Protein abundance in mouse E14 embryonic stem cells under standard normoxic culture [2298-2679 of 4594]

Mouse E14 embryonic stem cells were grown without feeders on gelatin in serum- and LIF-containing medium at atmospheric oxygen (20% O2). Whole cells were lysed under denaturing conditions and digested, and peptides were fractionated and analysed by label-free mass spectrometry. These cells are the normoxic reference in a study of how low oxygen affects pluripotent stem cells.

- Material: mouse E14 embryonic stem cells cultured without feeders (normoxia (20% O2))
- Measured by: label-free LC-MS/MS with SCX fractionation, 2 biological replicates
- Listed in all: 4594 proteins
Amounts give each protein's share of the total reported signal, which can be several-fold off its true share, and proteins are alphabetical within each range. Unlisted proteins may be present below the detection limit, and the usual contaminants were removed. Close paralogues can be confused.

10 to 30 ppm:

| Symbol | Description |
| --- | --- |
| Aasdhppt | L-aminoadipate-semialdehyde dehydrogenase-phosphopantetheinyl transferase |
| Abi1 | Abl interactor 1 |
| Abt1 | Activator of basal transcription 1 |
| Acad9 | Complex I assembly factor ACAD9, mitochondrial |
| Aco1 | Cytoplasmic aconitate hydratase |
| Actr10 | Actin-related protein 10 |
| Ada | Adenosine deaminase |
| Adat1 | tRNA-specific adenosine deaminase 1 |
| Adissp | Adipose-secreted signaling protein |
| Adprs | ADP-ribosylhydrolase ARH3 |
| Ak6 | Adenylate kinase isoenzyme 6 |
| Akr1b8 | Aldose reductase-related protein 2 |
| Alg13 | UDP-N-acetylglucosamine transferase subunit ALG13 |
| Amd2/Amd1 | S-adenosylmethionine decarboxylase proenzyme 2 |
| Anapc4 | Anaphase-promoting complex subunit 4 |
| Anxa2 | Annexin A2 |
| Ap1g1 | AP-1 complex subunit gamma-1 |
| Apeh | Acylamino-acid-releasing enzyme |
| Apoo | MICOS complex subunit Mic26 |
| Arf5 | ADP-ribosylation factor 5 |
| Arf6 | ADP-ribosylation factor 6 |
| Arfgef2 | Brefeldin A-inhibited guanine nucleotide-exchange protein 2 |
| Arhgap35 | Rho GTPase-activating protein 35 |
| Arhgef1 | Rho guanine nucleotide exchange factor 1 |
| Arhgef2 | Rho guanine nucleotide exchange factor 2 |
| Arl2 | ADP-ribosylation factor-like protein 2 |
| Armc1 | Armadillo repeat-containing protein 1 |
| Armc8 | Armadillo repeat-containing protein 8 |
| Ascc3 | Activating signal cointegrator 1 complex subunit 3 |
| Atad5 | ATPase family AAA domain-containing protein 5 |
| Atg3 | Ubiquitin-like-conjugating enzyme ATG3 |
| Atp2b1 | Plasma membrane calcium-transporting ATPase 1 |
| Babam2 | BRISC and BRCA1-A complex member 2 |
| Bag5 | BAG family molecular chaperone regulator 5 |
| Baiap2 | BAR/IMD domain-containing adapter protein 2 |
| Baz1a | Bromodomain adjacent to zinc finger domain protein 1A |
| Bend3 | BEN domain-containing protein 3 |
| Blm | RecQ-like DNA helicase BLM |
| Bod1l | Biorientation of chromosomes in cell division protein 1-like 1 |
| Bola1 | BolA-like protein 1 |
| Braf | Serine/threonine-protein kinase B-raf |
| Bub1 | Mitotic checkpoint serine/threonine-protein kinase BUB1 |
| Cab39 | Calcium-binding protein 39 |
| Camsap3 | Calmodulin-regulated spectrin-associated protein 3 |
| Cand2 | Cullin-associated NEDD8-dissociated protein 2 |
| Capns1/Capns2 | Calpain small subunit 1 |
| Ccnh | Cyclin-H |
| Ccz1 | Vacuolar fusion protein CCZ1 homolog |
| Cd9 | CD9 antigen |
| Cdh1 | Cadherin-1 |
| Cdk2 | Cyclin-dependent kinase 2 |
| Cdk6 | Cyclin-dependent kinase 6 |
| Cdkn2aip | CDKN2A-interacting protein |
| Cenpe | Centromere-associated protein E |
| Chd1l | Chromodomain-helicase-DNA-binding protein 1-like |
| Chd8 | Chromodomain-helicase-DNA-binding protein 8 |
| Chlsn | Cholesin |
| Ciao1 | Probable cytosolic iron-sulfur protein assembly protein CIAO1 |
| Cirbp | Cold-inducible RNA-binding protein |
| Cisd2 | CDGSH iron-sulfur domain-containing protein 2 |
| Ckap2 | Cytoskeleton-associated protein 2 |
| Cks1b | Cyclin-dependent kinases regulatory subunit 1 |
| Clasp2 | CLIP-associating protein 2 |
| Clptm1 | Putative lipid scramblase CLPTM1 |
| Cnot2 | CCR4-NOT transcription complex subunit 2 |
| Cnot4 | CCR4-NOT transcription complex subunit 4 |
| Cnpy3 | Protein canopy homolog 3 |
| Cog3 | Conserved oligomeric Golgi complex subunit 3 |
| Commd10 | COMM domain-containing protein 10 |
| Copg2 | Coatomer subunit gamma-2 |
| Cpsf7 | Cleavage and polyadenylation specificity factor subunit 7 |
| Csnk1a1 | Casein kinase I isoform alpha |
| Ctsl | Procathepsin L |
| Dbn1 | Drebrin |
| Dcaf7 | DDB1- and CUL4-associated factor 7 |
| Dcp2 | m7GpppN-mRNA hydrolase |
| Ddx19b | RNA helicase |
| Ddx50 | ATP-dependent RNA helicase DDX50 |
| Dennd10 | DENN domain-containing protein 10 |
| Dhx33 | ATP-dependent RNA helicase DHX33 |
| Dicer1 | Endoribonuclease Dicer |
| Dlgap5 | Disks large-associated protein 5 |
| Dmap1 | DNA methyltransferase 1-associated protein 1 |
| Dna2 | DNA replication ATP-dependent helicase/nuclease DNA2 |
| Dnaaf10 | Dynein axonemal assembly factor 10 |
| Dnajb12 | DnaJ homolog subfamily B member 12 |
| Dnajc24 | DnaJ homolog subfamily C member 24 |
| Dock6 | Dedicator of cytokinesis protein 6 |
| Dohh | Deoxyhypusine hydroxylase |
| Dph6 | Diphthine--ammonia ligase |
| Dr1 | Protein Dr1 |
| Drap1 | Dr1-associated corepressor |
| Dynlt1 | Dynein light chain Tctex-type 1 |
| Ehmt1 | Histone-lysine N-methyltransferase EHMT1 |
| Elp4 | Elongator complex protein 4 |
| Emc1 | ER membrane protein complex subunit 1 |
| Ep400 | E1A-binding protein p400 |
| Eps15 | Epidermal growth factor receptor substrate 15 |
| Eri1 | 3'-5' exoribonuclease 1 |
| Ero1a | ERO1-like protein alpha |
| Erp44 | Endoplasmic reticulum resident protein 44 |
| Exoc4 | Exocyst complex component 4 |
| Fanci | Fanconi anemia group I protein homolog |
| Fbxl19 | F-box/LRR-repeat protein 19 |
| Fbxo22 | F-box only protein 22 |
| Fbxo30 | F-box only protein 30 |
| Fermt2 | Fermitin family homolog 2 |
| Fhl1 | Four and a half LIM domains protein 1 |
| Fignl1 | Fidgetin-like protein 1 |
| Fiz1 | Flt3-interacting zinc finger protein 1 |
| Fkbp10 | Peptidyl-prolyl cis-trans isomerase FKBP10 |
| Fkbp11 | Peptidyl-prolyl cis-trans isomerase FKBP11 |
| Fnbp1l | Formin-binding protein 1-like |
| Fnbp4 | Formin-binding protein 4 |
| Foxp1 | Forkhead box protein P1 |
| Fpgs | Folylpolyglutamate synthase, mitochondrial |
| Fth1 | Ferritin heavy chain |
| Fto | Alpha-ketoglutarate-dependent dioxygenase FTO |
| Ftsj1 | tRNA (cytidine(32)/guanosine(34)-2'-O)-methyltransferase |
| Gab1 | GRB2-associated-binding protein 1 |
| Gemin2 | Gem-associated protein 2 |
| Gemin6 | Gem-associated protein 6 |
| Get4 | Golgi to ER traffic protein 4 homolog |
| Gfpt1 | Glutamine--fructose-6-phosphate aminotransferase [isomerizing] 1 |
| Gga3 | ADP-ribosylation factor-binding protein GGA3 |
| Gins4 | DNA replication complex GINS protein SLD5 |
| Git1 | ARF GTPase-activating protein GIT1 |
| Gja1 | Gap junction alpha-1 protein |
| Gk/Gk2 | Glycerol kinase |
| Glmn | Glomulin |
| Glrx | Glutaredoxin-1 |
| Gm6871 | Predicted gene 6871 |
| Gmppa | Mannose-1-phosphate guanylyltransferase regulatory subunit alpha |
| Gmppb | Mannose-1-phosphate guanylyltransferase catalytic subunit beta |
| Gng2 | Guanine nucleotide-binding protein G(I)/G(S)/G(O) subunit gamma-2 |
| Gnl1 | Guanine nucleotide-binding protein-like 1 |
| Golga4 | Golgin subfamily A member 4 |
| Gon4l | GON-4-like protein |
| Grb10 | Growth factor receptor-bound protein 10 |
| Grcc10 | Protein C10 |
| Grn | Progranulin |
| Gsk3a | Glycogen synthase kinase-3 alpha |
| Gsk3b | Glycogen synthase kinase-3 beta |
| Gtf2h1 | General transcription factor IIH subunit 1 |
| Gtf2h3 | General transcription factor IIH subunit 3 |
| Gtf3c1 | General transcription factor 3C polypeptide 1 |
| H1f10 | H1 histone family, member X |
| Haus3 | HAUS augmin-like complex subunit 3 |
| Haus5 | HAUS augmin-like complex subunit 5 |
| Haus7 | HAUS augmin-like complex subunit 7 |
| Helb | DNA helicase B |
| Helz | Probable helicase with zinc finger domain |
| Hirip3 | HIRA-interacting protein 3 |
| Hjurp | Holliday junction recognition protein |
| Hmgcl | Hydroxymethylglutaryl-CoA lyase, mitochondrial |
| Hspbp1 | Hsp70-binding protein 1 |
| Hspg2 | Basement membrane-specific heparan sulfate proteoglycan core protein |
| Iah1 | Isoamyl acetate-hydrolyzing esterase 1 homolog |
| Ilk | Scaffold protein ILK |
| Imp3 | U3 small nucleolar ribonucleoprotein protein IMP3 |
| Ina | Alpha-internexin |
| Ing5 | Inhibitor of growth protein 5 |
| Ints4 | Integrator complex subunit 4 |
| Kdm3b | Lysine-specific demethylase 3B |
| Kdm5c | Lysine-specific demethylase 5C |
| Kin | DNA/RNA-binding protein KIN17 |
| Klf3 | Krueppel-like factor 3 |
| Klf5 | Krueppel-like factor 5 |
| Knl1 | Outer kinetochore KNL1 complex subunit KNL1 |
| Kri1 | Protein KRI1 homolog |
| Kti12 | Protein KTI12 homolog |
| L3mbtl2 | Lethal(3)malignant brain tumor-like protein 2 |
| Lias | Lipoyl synthase, mitochondrial |
| Lrp2 | Low-density lipoprotein receptor-related protein 2 |
| Lsm14a | Protein LSM14 homolog A |
| Lss | Lanosterol synthase |
| Lztfl1 | Leucine zipper transcription factor-like protein 1 |
| Mad2l1 | Mitotic spindle assembly checkpoint protein MAD2A |
| Map4k4 | Mitogen-activated protein kinase kinase kinase kinase 4 |
| Mapk14 | Mitogen-activated protein kinase 14 |
| Mark3 | MAP/microtubule affinity-regulating kinase 3 |
| Mastl | Serine/threonine-protein kinase greatwall |
| Max | Protein max |
| Mcm3ap | Germinal-center associated nuclear protein |
| Mecr | Enoyl-[acyl-carrier-protein] reductase, mitochondrial |
| Med1 | Mediator of RNA polymerase II transcription subunit 1 |
| Med25 | Mediator of RNA polymerase II transcription subunit 25 |
| Med9 | Mediator of RNA polymerase II transcription subunit 9 |
| Memo1 | Protein MEMO1 |
| Mia3 | Transport and Golgi organization protein 1 homolog |
| Mnd1 | Meiotic nuclear division protein 1 homolog |
| Morc1 | MORC family CW-type zinc finger protein 1 |
| Mphosph6 | M-phase phosphoprotein 6 |
| Mphosph8 | M-phase phosphoprotein 8 |
| Mrpl16 | Large ribosomal subunit protein uL16m |
| Mrpl2 | Large ribosomal subunit protein uL2m |
| Mrpl20 | Large ribosomal subunit protein bL20m |
| Mrpl23 | Large ribosomal subunit protein uL23m |
| Mrpl37 | Large ribosomal subunit protein mL37 |
| Mrpl44 | Large ribosomal subunit protein mL44 |
| Mrpl50 | Large ribosomal subunit protein mL50 |
| Mrpl55 | Large ribosomal subunit protein mL55 |
| Mrpl9 | Large ribosomal subunit protein bL9m |
| Mrps2 | Small ribosomal subunit protein uS2m |
| Mrps30 | Large ribosomal subunit protein mL65 |
| Mrps33 | Small ribosomal subunit protein mS33 |
| Mrps34 | Small ribosomal subunit protein mS34 |
| Mrps6 | Small ribosomal subunit protein bS6m |
| Mrrf | Ribosome-recycling factor, mitochondrial |
| Mtpap | Poly(A) RNA polymerase, mitochondrial |
| Mtx1 | Metaxin-1 |
| N4bp1 | NEDD4-binding protein 1 |
| Naa35 | N-alpha-acetyltransferase 35, NatC auxiliary subunit |
| Naxd | ATP-dependent (S)-NAD(P)H-hydrate dehydratase |
| Ncapd3 | Condensin-2 complex subunit D3 |
| Ncbp3 | Nuclear cap-binding protein subunit 3 |
| Nck1 | SH2/SH3 adapter protein Nck1 |
| Ncoa3 | Nuclear receptor coactivator 3 |
| Ndufa12 | NADH dehydrogenase [ubiquinone] 1 alpha subcomplex subunit 12 |
| Ndufa5 | NADH dehydrogenase [ubiquinone] 1 alpha subcomplex subunit 5 |
| Ndufa6 | NADH dehydrogenase [ubiquinone] 1 alpha subcomplex subunit 6 |
| Ndufs2 | NADH dehydrogenase [ubiquinone] iron-sulfur protein 2, mitochondrial |
| Ndufs5 | NADH dehydrogenase [ubiquinone] iron-sulfur protein 5 |
| Ndufs7 | NADH dehydrogenase [ubiquinone] iron-sulfur protein 7, mitochondrial |
| Necap1 | Adaptin ear-binding coat-associated protein 1 |
| Nelfb | Negative elongation factor B |
| Nemf | Ribosome quality control complex subunit NEMF |
| Nkrf | NF-kappa-B-repressing factor |
| Nmt2 | Glycylpeptide N-tetradecanoyltransferase 2 |
| Nsd3 | Histone-lysine N-methyltransferase NSD3 |
| Nsun5 | 28S rRNA (cytosine-C(5))-methyltransferase |
| Nt5c2 | Cytosolic purine 5'-nucleotidase |
| Nt5c3b | 7-methylguanosine phosphate-specific 5'-nucleotidase |
| Nup188 | Nucleoporin NUP188 |
| Nup58 | Nucleoporin p58/p45 |
| Nxt1 | NTF2-related export protein 1 |
| Ostf1 | Osteoclast-stimulating factor 1 |
| Otud6b | Deubiquitinase OTUD6B |
| Palm3 | Paralemmin-3 |
| Pam16 | Mitochondrial import inner membrane translocase subunit TIM16 |
| Parg | Poly(ADP-ribose) glycohydrolase |
| Pawr | PRKC apoptosis WT1 regulator protein |
| Paxbp1 | PAX3- and PAX7-binding protein 1 |
| Pc | Pyruvate carboxylase, mitochondrial |
| Pcf11 | Pre-mRNA cleavage complex 2 protein Pcf11 |
| Pcnp | PEST proteolytic signal-containing nuclear protein |
| Pex14 | Peroxisomal membrane protein PEX14 |
| Pex5 | Peroxisomal targeting signal 1 receptor |
| Pgm1 | Phosphoglucomutase-1 |
| Pgm3 | Phosphoacetylglucosamine mutase |
| Phf23 | PHD finger protein 23 |
| Phip | PH-interacting protein |
| Phpt1 | 14 kDa phosphohistidine phosphatase |
| Pias4 | E3 SUMO-protein ligase PIAS4 |
| Pik3c3 | Phosphatidylinositol 3-kinase catalytic subunit type 3 |
| Pik3r4 | Phosphoinositide 3-kinase regulatory subunit 4 |
| Pip4k2b | Phosphatidylinositol 5-phosphate 4-kinase type-2 beta |
| Pir | Pirin |
| Pkn2 | Serine/threonine-protein kinase N2 |
| Plod2 | Procollagen-lysine,2-oxoglutarate 5-dioxygenase 2 |
| Pmpca | Mitochondrial-processing peptidase subunit alpha |
| Pnkp | Bifunctional polynucleotide phosphatase/kinase |
| Pold3 | DNA polymerase delta subunit 3 |
| Polr3d | DNA-directed RNA polymerase III subunit RPC4 |
| Polr3g | DNA-directed RNA polymerase III subunit RPC7 |
| Pop4 | Ribonuclease P protein subunit p29 |
| Ppip5k2 | Inositol hexakisphosphate and diphosphoinositol-pentakisphosphate kinase 2 |
| Ppp3r1 | Calcineurin subunit B type 1 |
| Ppp6c | Serine/threonine-protein phosphatase 6 catalytic subunit |
| Ppp6r1 | Serine/threonine-protein phosphatase 6 regulatory subunit 1 |
| Pqbp1 | Polyglutamine-binding protein 1 |
| Preb | Guanine nucleotide-exchange factor SEC12 |
| Prkaa1 | 5'-AMP-activated protein kinase catalytic subunit alpha-1 |
| Prkaca/Prkacb | cAMP-dependent protein kinase catalytic subunit alpha |
| Prkci | Protein kinase C iota type |
| Prorsd1 | Prolyl-tRNA synthetase associated domain-containing protein 1 |
| Prpf38b | Pre-mRNA-splicing factor 38B |
| Psmd10 | 26S proteasome non-ATPase regulatory subunit 10 |
| Psmf1 | Proteasome inhibitor PI31 subunit |
| Ptgr1 | Prostaglandin reductase 1 |
| Ptpn12 | Tyrosine-protein phosphatase non-receptor type 12 |
| Ptpn2 | Tyrosine-protein phosphatase non-receptor type 2 |
| Ptpn6 | Tyrosine-protein phosphatase non-receptor type 6 |
| Pycr3 | Pyrroline-5-carboxylate reductase 3 |
| Q3TQI7 | Splicing factor C9orf78 homolog |
| Qtrt1 | Queuine tRNA-ribosyltransferase catalytic subunit 1 |
| Rab11fip1 | Rab11 family-interacting protein 1 |
| Rab3gap2 | Rab3 GTPase-activating protein non-catalytic subunit |
| Rabep2 | Rab GTPase-binding effector protein 2 |
| Rabgap1 | Rab GTPase-activating protein 1 |
| Rabggta | Geranylgeranyl transferase type-2 subunit alpha |
| Ranbp9 | Ran-binding protein 9 |
| Rap1a | Ras-related protein Rap-1A |
| Rbfox2 | RNA binding protein fox-1 homolog 2 |
| Rbm22 | Pre-mRNA-splicing factor RBM22 |
| Rbm6 | RNA binding motif protein 6 |
| Rcn1 | Reticulocalbin-1 |
| Resf1 | Retroelement silencing factor 1 |
| Rfx1 | MHC class II regulatory factor RFX1 |
| Ric8a | Chaperone Ric-8A |
| Rnaseh2a | Ribonuclease H2 subunit A |
| Rngtt | mRNA-capping enzyme |
| Rnpep | Aminopeptidase B |
| Rpap1 | RNA polymerase II-associated protein 1 |
| Rpf1 | Ribosome production factor 1 |
| Rrn3 | RNA polymerase I-specific transcription initiation factor RRN3 |
| S100a6 | Protein S100-A6 |
| Samm50 | Sorting and assembly machinery component 50 homolog |
| Sap30 | Histone deacetylase complex subunit SAP30 |
| Scrib | Protein scribble homolog |
| Sdf2l1 | Stromal cell-derived factor 2-like protein 1 |
| Sec63 | Translocation protein SEC63 homolog |
| Selenof | Selenoprotein F |
| Sf3b5 | Splicing factor 3B subunit 5 |
| Sfxn1 | Sideroflexin-1 |
| Shc1 | SHC-transforming protein 1 |
| Skp2 | S-phase kinase-associated protein 2 |
| Slc25a1 | Tricarboxylate transport protein, mitochondrial |
| Slk | STE20-like serine/threonine-protein kinase |
| Smc5 | Structural maintenance of chromosomes protein 5 |
| Smg8 | Nonsense-mediated mRNA decay factor SMG8 |
| Snap29 | Synaptosomal-associated protein 29 |
| Snx18 | Sorting nexin-18 |
| Snx6 | Sorting nexin-6 |
| Spry4 | Protein sprouty homolog 4 |
| Sptlc2 | Serine palmitoyltransferase 2 |
| Srek1 | Splicing regulatory glutamine/lysine-rich protein 1 |
| Ssr4 | Translocon-associated protein subunit delta |
| Suds3 | Sin3 histone deacetylase corepressor complex component SDS3 |
| Taf6 | Transcription initiation factor TFIID subunit 6 |
| Tarbp2 | RISC-loading complex subunit TARBP2 |
| Tbc1d13 | TBC1 domain family member 13 |
| Tbcd | Tubulin-specific chaperone D |
| Tbl2 | Transducin beta-like protein 2 |
| Tdp2 | Tyrosyl-DNA phosphodiesterase 2 |
| Tex30 | Testis-expressed protein 30 |
| Thoc5 | THO complex subunit 5 homolog |
| Thoc7 | THO complex subunit 7 homolog |
| Timm10 | Mitochondrial import inner membrane translocase subunit Tim10 |
| Timm23 | Mitochondrial import inner membrane translocase subunit Tim23 |
| Tma16 | Translation machinery-associated protein 16 |
| Tmem209 | Transmembrane protein 209 |
| Tmsb15b2 | Thymosin beta |
| Top2b | DNA topoisomerase 2-beta |
| Top3b | DNA topoisomerase 3-beta-1 |
| Tor1aip2 | Torsin-1A-interacting protein 2, isoform IFRG15 |
| Triap1 | TP53-regulated inhibitor of apoptosis 1 |
| Trip10 | Cdc42-interacting protein 4 |
| Trmt1l | tRNA (guanine(27)-N(2))-dimethyltransferase |
| Txlng | Gamma-taxilin |
| Ube3a | Ubiquitin-protein ligase E3A |
| Ubp1 | Upstream-binding protein 1 |
| Ufc1 | Ubiquitin-fold modifier-conjugating enzyme 1 |
| Ufl1 | E3 UFM1-protein ligase 1 |
| Upf3b | UPF3 regulator of nonsense transcripts homolog B (yeast) |
| Uqcrh | Cytochrome b-c1 complex subunit 6, mitochondrial |
| Usp36 | Ubiquitin carboxyl-terminal hydrolase 36 |
| Vamp3/Vamp2 | Vesicle-associated membrane protein 3 |
| Vps28 | Vacuolar protein sorting-associated protein 28 homolog |
| Vps29 | Vacuolar protein sorting-associated protein 29 |
| Vps33b | Vacuolar protein sorting-associated protein 33B |
| Vps36 | Vacuolar protein-sorting-associated protein 36 |
| Vta1 | Vacuolar protein sorting-associated protein VTA1 homolog |
| Vwa5a | von Willebrand factor A domain-containing protein 5A |
| Washc1 | WASH complex subunit 1 |
| Wbp4 | WW domain-binding protein 4 |
| Wdr33 | pre-mRNA 3' end processing protein WDR33 |
| Wdr48 | WD repeat-containing protein 48 |
| Wdtc1 | WD and tetratricopeptide repeats protein 1 |
| Yap1 | Transcriptional coactivator YAP1 |
| Yars2 | Tyrosine--tRNA ligase, mitochondrial |
| Yrdc | Threonylcarbamoyl-AMP synthase |
| Yy1 | Transcriptional repressor protein YY1 |
| Zc3h4 | Zinc finger CCCH domain-containing protein 4 |
| Zc3h8 | Zinc finger CCCH domain-containing protein 8 |
| Zcchc10 | Zinc finger CCHC domain-containing protein 10 |
| Zmym1 | Zinc finger, MYM domain containing 1 |
| Znf296 | Zinc finger protein 296 |
| Znf326 | DBIRD complex subunit ZNF326 |
| Znf518b | Zinc finger protein 518B |
| Znf593 | Zinc finger protein 593 |
| Zwilch | Protein zwilch homolog |